# holC, DNA polymerase III subunit chi in Escherichia coli

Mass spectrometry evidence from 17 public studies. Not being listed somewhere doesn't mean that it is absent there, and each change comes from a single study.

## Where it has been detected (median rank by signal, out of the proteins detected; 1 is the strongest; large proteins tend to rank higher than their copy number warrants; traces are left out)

* biofilm  #1400 of 2400 (1 study)
* cultured cells  #1400 of 2200 (13 studies, middle half 1300 to 1700)
* cultured cells (Escherichia coli with Escherichia virus T7)  #1700 of 2700 (1 study)

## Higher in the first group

* Escherichia coli K-12 MG1655 cells grown in MOPS glucose minimal medium; aerobic vs anaerobic growth, wild type: 6.5-fold (n=3)

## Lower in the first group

* Escherichia coli BW25113 cells grown in M9 minimal medium; glucose plus casamino acids vs glucose only, wild type: quantified only in WT glucose (n=3)